rfbB (dTDP-glucose 4,6-dehydratase 1) in Escherichia coli

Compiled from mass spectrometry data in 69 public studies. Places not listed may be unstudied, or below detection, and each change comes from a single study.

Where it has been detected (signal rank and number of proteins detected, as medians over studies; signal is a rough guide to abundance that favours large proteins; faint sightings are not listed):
- cultured cells (Escherichia coli with Escherichia virus T7); #340 of 2700 (1 study)
- adhered cells; #230 of 1000 (1 study)
- cultured cells (Escherichia coli with Eggerthella lenta); #310 of 1300 (1 study)
- cultured cells; #430 of 1700 (59 studies, middle half 310 to 590)
- cultured cells (Escherichia coli with Escherichia phage hildybeyeler); #580 of 2400 (1 study)
- biofilm; #560 of 2100 (2 studies, 510 to 610)
- cultured cells (Escherichia coli with Piromyces finnis); #740 of 1600 (1 study)

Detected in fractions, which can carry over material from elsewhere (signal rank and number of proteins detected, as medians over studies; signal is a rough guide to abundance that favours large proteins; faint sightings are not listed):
- culture medium (Escherichia phage lambda with Escherichia coli); #200 of 1500 (1 study)
- cultured cells, 20S particles; #220 of 1100 (1 study)
- cultured cells, insoluble fraction; #310 of 1500 (2 studies, 63 to 550)
- cultured cells, 30S ribosomal particles; #280 of 1000 (1 study)
- cultured cells, membrane vesicles; #460 of 1500 (1 study)

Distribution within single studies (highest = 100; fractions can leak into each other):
- fractions of cultured cells: membrane vesicles 100, membrane vesicles, gradient fraction 8 99, membrane vesicles, gradient fraction 10 87, membrane vesicles, gradient fraction 11 80, down to membrane vesicles, gradient fraction 4 42
- fractions of cultured cells: Tris-soluble fraction 100

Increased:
- aerobic vs anaerobic growth, wild type [Escherichia coli K-12 MG1655 cells grown in MOPS glucose minimal medium]: 1.7-fold (n=3)
- 45 min outgrowth vs stationary phase (0 min) [Escherichia coli K-12 cells growing in LB]: 2.9-fold (n=2)
- 90 min outgrowth vs stationary phase (0 min) [Escherichia coli K-12 cells growing in LB]: 3.3-fold (n=2)
- 5x rnpA49 amplification vs rnpA49 parent, both at 40 C [Escherichia coli K-12 MG1655 cultures]: 1.5-fold (n=2)
- glucose plus casamino acids vs glucose only, wild type [Escherichia coli BW25113 cells grown in M9 minimal medium]: 1.5-fold (n=3)
- glucose plus casamino acids vs glucose only, argR deletion [Escherichia coli BW25113 cells grown in M9 minimal medium]: 1.5-fold (n=3)

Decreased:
- editing-deficient IleRS vs wild-type IleRS, both with clpB deletion and valine added [Escherichia coli K-12 cells]: 1.5-fold (n=4)
- editing-deficient IleRS vs wild-type IleRS, both with clpB deletion and norvaline added [Escherichia coli K-12 cells]: 2-fold (n=4)
- valine added vs no addition, editing-deficient IleRS with clpB deletion [Escherichia coli K-12 cells]: 1.8-fold (n=4)
- norvaline added vs no addition, editing-deficient IleRS with clpB deletion [Escherichia coli K-12 cells]: 2-fold (n=4); this study has 2 more such comparisons
- fur deletion vs wild type, anaerobic growth [Escherichia coli K-12 MG1655 cells grown in MOPS glucose minimal medium]: 1.7-fold (n=3)
- fur deletion vs wild type, aerobic growth [Escherichia coli K-12 MG1655 cells grown in MOPS glucose minimal medium]: 1.9-fold (n=3)
- rpoB H526Y mutant vs wild type [Escherichia coli MG1655 cultures grown to mid-log phase]: 1.6-fold (n=3)
- early stationary phase vs exponential phase [Escherichia coli K-12 DH5α cells grown in M9LB medium]: 1.4-fold (n=3)
- exponential phase vs lag phase [OOPS interphase (protein-RNA adducts) from UV-cross-linked Escherichia coli K-12 DH5α cells grown in M9LB medium]: 1.4-fold (n=3)

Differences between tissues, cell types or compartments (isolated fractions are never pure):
- Tris/Triton X-100-soluble fraction vs Tris-soluble fraction [Escherichia coli K-12 MG1655 cells grown in LB to early stationary phase]: quantified only in Tris-soluble (n=3)